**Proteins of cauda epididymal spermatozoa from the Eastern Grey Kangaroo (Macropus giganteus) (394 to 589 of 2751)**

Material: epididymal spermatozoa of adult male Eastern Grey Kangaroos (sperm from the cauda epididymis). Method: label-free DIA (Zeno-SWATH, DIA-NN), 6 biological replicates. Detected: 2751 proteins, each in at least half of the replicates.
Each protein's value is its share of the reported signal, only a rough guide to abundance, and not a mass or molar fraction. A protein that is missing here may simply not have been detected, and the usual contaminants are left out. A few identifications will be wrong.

BLVRB (Biliverdin reductase B) from Vombatus ursinus: 380 ppm; LOC114047089 (NADH dehydrogenase [ubiquinone] 1 alpha subcomplex subunit 8) from Vombatus ursinus: 380 ppm; TEKT4 (Tektin) from Vombatus ursinus: 380 ppm; RAB2A (Ras-related protein Rab-2A) from Phascolarctos cinereus: 380 ppm; EFHC2 (EF-hand domain-containing family member C2) from Vombatus ursinus: 380 ppm; ELOC (Elongin-C) from Phascolarctos cinereus: 370 ppm; IZUMO1 (Izumo sperm-egg fusion protein 1 isoform X1) from Phascolarctos cinereus: 370 ppm; RSPH6A (Radial spoke head protein 6 homolog A isoform X1) from Phascolarctos cinereus: 370 ppm; STK3 (Serine/threonine-protein kinase 3) from Vombatus ursinus: 370 ppm; IARS2 (Isoleucine--tRNA ligase, mitochondrial) from Phascolarctos cinereus: 370 ppm; LOC110193384 (Cilia- and flagella-associated protein 97) from Phascolarctos cinereus: 370 ppm; ALDH1L1 (10-formyltetrahydrofolate dehydrogenase) from Vombatus ursinus: 370 ppm; SCCPDH (Saccharopine dehydrogenase-like oxidoreductase) from Phascolarctos cinereus: 370 ppm; C1QBP (Complement component 1 Q subcomponent-binding protein, mitochondrial) from Vombatus ursinus: 370 ppm; EEF1G (Elongation factor 1-gamma) from Vombatus ursinus: 370 ppm; NEDD8 (Ubiquitin-like protein NEDD8) from Vombatus ursinus: 370 ppm; NDUFS7 (NADH dehydrogenase [ubiquinone] iron-sulfur protein 7, mitochondrial) from Vombatus ursinus: 360 ppm; ETHE1 (Persulfide dioxygenase ETHE1, mitochondrial) from Vombatus ursinus: 360 ppm; DSTN (Destrin, actin depolymerizing factor) from Vombatus ursinus: 360 ppm; LOC114032246 (Proline dehydrogenase) from Vombatus ursinus: 360 ppm; TAGLN (Transgelin) from Vombatus ursinus: 360 ppm; NDUFA9 (NADH dehydrogenase [ubiquinone] 1 alpha subcomplex subunit 9, mitochondrial) from Vombatus ursinus: 360 ppm; PCCA (Propionyl-CoA carboxylase alpha chain, mitochondrial) from Vombatus ursinus: 360 ppm; NHERF1 (Na(+)/H(+) exchange regulatory cofactor NHE-RF) from Vombatus ursinus: 360 ppm.
H2AZ2 from Vombatus ursinus: 360 ppm; PSME1 (Proteasome activator complex subunit 1) from Phascolarctos cinereus: 350 ppm; RPS8 (40S ribosomal protein S8) from Vombatus ursinus: 350 ppm; OGDHL (2-oxoglutarate dehydrogenase-like, mitochondrial) from Vombatus ursinus: 350 ppm; PSMA3 (Proteasome subunit alpha type) from Vombatus ursinus: 350 ppm; FAM162A (Protein FAM162A) from Vombatus ursinus: 350 ppm; NDUFA2 (NADH dehydrogenase [ubiquinone] 1 alpha subcomplex subunit 2) from Vombatus ursinus: 350 ppm; RPL5 (Large ribosomal subunit protein uL18) from Phascolarctos cinereus: 350 ppm; HSDL2 (Hydroxysteroid dehydrogenase-like protein 2) from Phascolarctos cinereus: 350 ppm; PRPS1 (Ribose-phosphate pyrophosphokinase 1) from Phascolarctos cinereus: 350 ppm; A0A4X2LEP0 (ATP synthase F(0) complex subunit e, mitochondrial) from Vombatus ursinus: 350 ppm; SAR1A (small monomeric GTPase) from Phascolarctos cinereus: 350 ppm; ROPN1L (Ropporin-1-like protein) from Phascolarctos cinereus: 350 ppm; CDC42 (Cell division control protein 42 homolog) from Vombatus ursinus: 340 ppm; PSMD13 (26S proteasome non-ATPase regulatory subunit 13) from Phascolarctos cinereus: 340 ppm; PRKAR2B (cAMP-dependent protein kinase type II regulatory subunit) from Vombatus ursinus: 340 ppm; PYGL (Alpha-1,4 glucan phosphorylase) from Phascolarctos cinereus: 340 ppm; ENKUR (Enkurin isoform X2) from Phascolarctos cinereus: 340 ppm; LOC110208551 (Sugar phosphate phosphatase) from Phascolarctos cinereus: 340 ppm; NDUFV2 (NADH dehydrogenase [ubiquinone] flavoprotein 2, mitochondrial) from Phascolarctos cinereus: 340 ppm; LOC114039029 (Serpin family A member 1) from Vombatus ursinus: 330 ppm; ERLEC1 (Endoplasmic reticulum lectin) from Phascolarctos cinereus: 330 ppm; PPP3CC (Serine/threonine-protein phosphatase) from Phascolarctos cinereus: 330 ppm; RPL13A (Large ribosomal subunit protein uL13) from Phascolarctos cinereus: 330 ppm.
SYPL1 (Synaptophysin-like protein 1 isoform X2) from Phascolarctos cinereus: 330 ppm; LOC114030686 (NADH dehydrogenase [ubiquinone] 1 beta subcomplex subunit 9) from Vombatus ursinus: 330 ppm; SIGMAR1 (Sigma non-opioid intracellular receptor 1) from Vombatus ursinus: 330 ppm; MDH2 (Malate dehydrogenase) from Phascolarctos cinereus: 330 ppm; SPATC1 (LOW QUALITY PROTEIN: speriolin) from Phascolarctos cinereus: 330 ppm; MPC2 (Mitochondrial pyruvate carrier) from Vombatus ursinus: 330 ppm; RENBP (N-acylglucosamine 2-epimerase) from Phascolarctos cinereus: 330 ppm; ABHD10 (Palmitoyl-protein thioesterase ABHD10, mitochondrial) from Vombatus ursinus: 330 ppm; ACADSB (Short/branched chain specific acyl-CoA dehydrogenase, mitochondrial) from Vombatus ursinus: 330 ppm; LOC114052001 (ABC transporter domain-containing protein) from Vombatus ursinus: 320 ppm; H1-0 (Histone H1.0) from Vombatus ursinus: 320 ppm; LOC110218806 (Thioredoxin) from Phascolarctos cinereus: 320 ppm; NDUFA13 (NADH dehydrogenase [ubiquinone] 1 alpha subcomplex subunit 13) from Phascolarctos cinereus: 320 ppm; MLEC (Malectin) from Vombatus ursinus: 320 ppm; NDUFB7 (NADH dehydrogenase [ubiquinone] 1 beta subcomplex subunit 7) from Phascolarctos cinereus: 320 ppm; LOC110204049 (Albumin) from Phascolarctos cinereus: 320 ppm; LOC114047086 (Prostaglandin G/H synthase 1) from Vombatus ursinus: 320 ppm; SPR (Sepiapterin reductase) from Vombatus ursinus: 320 ppm; LOC110199627 (phosphopyruvate hydratase) from Phascolarctos cinereus: 320 ppm; LOC114034326 (Cytochrome c oxidase subunit 6C) from Vombatus ursinus: 320 ppm; LMAN1 (Lectin, mannose binding 1) from Vombatus ursinus: 320 ppm; CCDC81 (Coiled-coil domain containing 81) from Vombatus ursinus: 320 ppm; UQCC1 (Ubiquinol-cytochrome c reductase complex assembly factor 1) from Vombatus ursinus: 310 ppm; ERGIC1 (Endoplasmic reticulum-Golgi intermediate compartment protein) from Vombatus ursinus: 310 ppm.
DLAT (Acetyltransferase component of pyruvate dehydrogenase complex) from Vombatus ursinus: 310 ppm; LOC114043332 (sn-1-specific diacylglycerol lipase ABHD11) from Vombatus ursinus: 310 ppm; PSMB3 (Proteasome subunit beta) from Vombatus ursinus: 310 ppm; TMEM209 (Transmembrane protein 209) from Vombatus ursinus: 310 ppm; ABCA3 (ATP binding cassette subfamily A member 3) from Vombatus ursinus: 310 ppm; DDT (D-dopachrome decarboxylase) from Phascolarctos cinereus: 310 ppm; FUNDC2 (FUN14 domain-containing protein 2) from Vombatus ursinus: 310 ppm; GPX4 (Glutathione peroxidase) from Vombatus ursinus: 310 ppm; TMEM30A (Cell cycle control protein) from Phascolarctos cinereus: 310 ppm; LOC110198361 (Filaggrin-2-like) from Phascolarctos cinereus: 310 ppm; BCAP31 (B-cell receptor-associated protein) from Vombatus ursinus: 310 ppm; PSMB4 (Proteasome subunit beta) from Phascolarctos cinereus: 310 ppm; HTRA2 (Serine protease HTRA2, mitochondrial) from Vombatus ursinus: 310 ppm; PDXDC1 (Pyridoxal-dependent decarboxylase domain-containing protein 1) from Phascolarctos cinereus: 310 ppm; LOC110208894 (Pantetheinase) from Phascolarctos cinereus: 310 ppm; ERP29 (Endoplasmic reticulum resident protein 29) from Vombatus ursinus: 300 ppm; ATP6V1B2 (Vacuolar proton pump subunit B) from Vombatus ursinus: 300 ppm; IAH1 (Isoamyl acetate-hydrolyzing esterase 1 homolog) from Vombatus ursinus: 300 ppm; NME5 (Nucleoside diphosphate kinase homolog 5) from Vombatus ursinus: 300 ppm; LOC110210385 (Dipeptidase) from Phascolarctos cinereus: 300 ppm; HMGB4 (High mobility group protein B4) from Phascolarctos cinereus: 300 ppm; C2CD6 (Amyotrophic lateral sclerosis 2 chromosomal region candidate gene 11 protein isoform X1) from Phascolarctos cinereus: 300 ppm; YWHAB (Tyrosine 3-monooxygenase/tryptophan 5-monooxygenase activation protein beta) from Vombatus ursinus: 300 ppm; DNAH17 (Dynein axonemal heavy chain 17) from Vombatus ursinus: 300 ppm.
NME4 (Nucleoside diphosphate kinase) from Phascolarctos cinereus: 300 ppm; NDUFS5 (NADH dehydrogenase [ubiquinone] iron-sulfur protein 5) from Vombatus ursinus: 300 ppm; AKAP3 (A-kinase anchoring protein 3) from Vombatus ursinus: 300 ppm; GDI1 (Rab GDP dissociation inhibitor) from Vombatus ursinus: 300 ppm; HIBCH (3-hydroxyisobutyryl-CoA hydrolase) from Vombatus ursinus: 300 ppm; ARF1 from Vombatus ursinus: 300 ppm; NDUFB10 (NADH dehydrogenase [ubiquinone] 1 beta subcomplex subunit 10) from Vombatus ursinus: 290 ppm; IPO4 (Importin-4) from Phascolarctos cinereus: 290 ppm; RPS6 (40S ribosomal protein S6) from Phascolarctos cinereus: 290 ppm; EPHX1 (Epoxide hydrolase) from Phascolarctos cinereus: 290 ppm; RALA (small monomeric GTPase) from Vombatus ursinus: 290 ppm; EHD2 (EH domain containing 2) from Vombatus ursinus: 290 ppm; PDPR (Pyruvate dehydrogenase phosphatase regulatory subunit, mitochondrial) from Vombatus ursinus: 290 ppm; ACSBG2 (Long-chain-fatty-acid--CoA ligase ACSBG2) from Phascolarctos cinereus: 290 ppm; NIPSNAP1 (Nipsnap homolog 1) from Vombatus ursinus: 290 ppm; AK2 (Adenylate kinase 2, mitochondrial) from Phascolarctos cinereus: 290 ppm; EFCAB5 (LOW QUALITY PROTEIN: EF-hand calcium-binding domain-containing protein 5) from Phascolarctos cinereus: 280 ppm; LOC114040472 (Hormone-sensitive lipase) from Vombatus ursinus: 280 ppm; KLHL10 (Kelch-like protein 10) from Phascolarctos cinereus: 280 ppm; CUL2 (Cullin-2) from Vombatus ursinus: 280 ppm; KRT19 (Keratin, type I cytoskeletal 19) from Phascolarctos cinereus: 280 ppm; GNPDA2 (Glucosamine-6-phosphate isomerase) from Vombatus ursinus: 280 ppm; ARMC12 (Armadillo repeat-containing protein 12) from Phascolarctos cinereus: 280 ppm; PSMB5 (Proteasome subunit beta) from Vombatus ursinus: 280 ppm.
GANAB (Neutral alpha-glucosidase AB) from Vombatus ursinus: 280 ppm; MROH2B (Maestro heat-like repeat-containing protein family member 2B isoform X1) from Phascolarctos cinereus: 280 ppm; BANF1 (Barrier-to-autointegration factor) from Phascolarctos cinereus: 280 ppm; DBT (Dihydrolipoamide acetyltransferase component of pyruvate dehydrogenase complex) from Vombatus ursinus: 280 ppm; PGAP2 (Acyltransferase PGAP2) from Vombatus ursinus: 280 ppm; SPAG6 (Sperm-associated antigen 6) from Vombatus ursinus: 270 ppm; SLC25A3 (Solute carrier family 25 member 3) from Vombatus ursinus: 270 ppm; DMAC2L (Distal membrane arm assembly component 2 like) from Vombatus ursinus: 270 ppm; GLUL (Glutamine synthetase) from Vombatus ursinus: 270 ppm; KLHL13 (Kelch-like protein 13 isoform X1) from Phascolarctos cinereus: 270 ppm; SPACA9 (Sperm acrosome associated 9) from Vombatus ursinus: 270 ppm; HNRNPD (Heterogeneous nuclear ribonucleoprotein D0) from Phascolarctos cinereus: 270 ppm; NME8 (Thioredoxin domain-containing protein 3 isoform X1) from Phascolarctos cinereus: 270 ppm; RSPH3 (Radial spoke head protein 3 homolog isoform X1) from Phascolarctos cinereus: 270 ppm; RAB14 (Ras-related protein Rab-14) from Phascolarctos cinereus: 270 ppm; SURF4 (Surfeit locus protein 4) from Vombatus ursinus: 270 ppm; AGPAT5 (1-acylglycerol-3-phosphate O-acyltransferase 5) from Vombatus ursinus: 270 ppm; FKBP4 (peptidylprolyl isomerase) from Vombatus ursinus: 270 ppm; ANXA2 (Annexin) from Phascolarctos cinereus: 270 ppm; LOC114025146 (Choline/carnitine acyltransferase domain-containing protein) from Vombatus ursinus: 270 ppm; RPS26 (40S ribosomal protein S26) from Phascolarctos cinereus: 270 ppm; IPO5 (Importin-5) from Phascolarctos cinereus: 270 ppm; HEXA (Beta-hexosaminidase) from Vombatus ursinus: 270 ppm; HSD17B11 (Estradiol 17-beta-dehydrogenase 11) from Phascolarctos cinereus: 260 ppm.
LOC110208348 (Prostaglandin reductase 2) from Phascolarctos cinereus: 260 ppm; CLPP (ATP-dependent Clp protease proteolytic subunit) from Vombatus ursinus: 260 ppm; DYNLRB2 (Dynein light chain roadblock) from Vombatus ursinus: 260 ppm; LOC110203115 (Sodium/potassium-transporting ATPase subunit alpha) from Phascolarctos cinereus: 260 ppm; APOA4 (Apolipoprotein A-IV) from Vombatus ursinus: 260 ppm; MFF (Mitochondrial fission factor) from Vombatus ursinus: 260 ppm; RCN1 (Reticulocalbin-1) from Phascolarctos cinereus: 260 ppm; CNDP2 (Cytosolic non-specific dipeptidase) from Vombatus ursinus: 260 ppm; CAPN6 (Calpain 6) from Vombatus ursinus: 260 ppm; DOP1B (DOP1 leucine zipper like protein B) from Vombatus ursinus: 260 ppm; LAMP1 (Lysosome-associated membrane glycoprotein 1) from Phascolarctos cinereus: 260 ppm; WARS1 (Tryptophan--tRNA ligase, cytoplasmic) from Vombatus ursinus: 260 ppm; NDUFS8 (NADH dehydrogenase [ubiquinone] iron-sulfur protein 8, mitochondrial) from Phascolarctos cinereus: 260 ppm; MSN (Moesin) from Phascolarctos cinereus: 260 ppm; LOC110208182 (Lactotransferrin-like) from Phascolarctos cinereus: 260 ppm; NDUFB6 (NADH dehydrogenase [ubiquinone] 1 beta subcomplex subunit 6) from Vombatus ursinus: 260 ppm; AIFM1 (Apoptosis-inducing factor 1, mitochondrial) from Vombatus ursinus: 260 ppm; PRKAR1A (cAMP-dependent protein kinase type I-alpha regulatory subunit) from Vombatus ursinus: 260 ppm; RAC1 (small monomeric GTPase) from Phascolarctos cinereus: 260 ppm; ACTN4 (Actinin alpha 4) from Vombatus ursinus: 260 ppm; PSMA5 (Proteasome subunit alpha type) from Vombatus ursinus: 260 ppm; IQGAP1 (IQ motif containing GTPase activating protein 1) from Vombatus ursinus: 250 ppm; PGAM2 (Phosphoglycerate mutase) from Vombatus ursinus: 250 ppm; ACSL3 (long-chain-fatty-acid--CoA ligase) from Phascolarctos cinereus: 250 ppm.
RPL27 (60S ribosomal protein L27) from Vombatus ursinus: 250 ppm; CANX (Calnexin) from Phascolarctos cinereus: 250 ppm; ACADSB (Short/branched chain specific acyl-CoA dehydrogenase, mitochondrial) from Phascolarctos cinereus: 250 ppm; CKB (Creatine kinase B-type) from Vombatus ursinus: 250 ppm; DNAL4 (Dynein light chain) from Vombatus ursinus: 250 ppm; CFL1 (Cofilin 1) from Vombatus ursinus: 250 ppm; PRKCSH (Glucosidase 2 subunit beta) from Vombatus ursinus: 250 ppm; PFKFB2 (6-phosphofructo-2-kinase/fructose-2,6-bisphosphatase 2) from Phascolarctos cinereus: 250 ppm; BLMH (Bleomycin hydrolase) from Phascolarctos cinereus: 240 ppm; RPS13 (Small ribosomal subunit protein uS15) from Vombatus ursinus: 240 ppm; ISCA1 (Iron-sulfur cluster assembly 1 homolog, mitochondrial) from Vombatus ursinus: 240 ppm; ATP2B4 (Plasma membrane calcium-transporting ATPase 1) from Phascolarctos cinereus: 240 ppm; GNB2 (G protein subunit beta 2) from Vombatus ursinus: 240 ppm; ATP6V1E1 (ATPase H+ transporting V1 subunit E1) from Vombatus ursinus: 240 ppm; NDUFAF2 (NADH:ubiquinone oxidoreductase complex assembly factor 2) from Vombatus ursinus: 240 ppm; HSPA4L (Heat shock 70 kDa protein 4L) from Vombatus ursinus: 240 ppm; RPN1 (Dolichyl-diphosphooligosaccharide--protein glycosyltransferase subunit 1) from Vombatus ursinus: 240 ppm; RHEB (GTP-binding protein Rheb) from Vombatus ursinus: 240 ppm; CPT2 (Carnitine O-palmitoyltransferase 2, mitochondrial) from Vombatus ursinus: 240 ppm; TMED7 (Transmembrane emp24 domain-containing protein 7) from Vombatus ursinus: 240 ppm; RTN4 (Reticulon) from Phascolarctos cinereus: 240 ppm; CBS (Cystathionine beta-synthase) from Phascolarctos cinereus: 240 ppm; EEF2 (Elongation factor 2) from Vombatus ursinus: 240 ppm; HSD17B12 (Very-long-chain 3-oxoacyl-CoA reductase) from Vombatus ursinus: 240 ppm.
UCHL1 (Ubiquitin carboxyl-terminal hydrolase) from Phascolarctos cinereus: 240 ppm; DNAI1 (Dynein axonemal intermediate chain 1) from Phascolarctos cinereus: 240 ppm; CCT6B (T-complex protein 1 subunit zeta-2 isoform X1) from Phascolarctos cinereus: 240 ppm; CA13 (Carbonic anhydrase) from Phascolarctos cinereus: 240 ppm.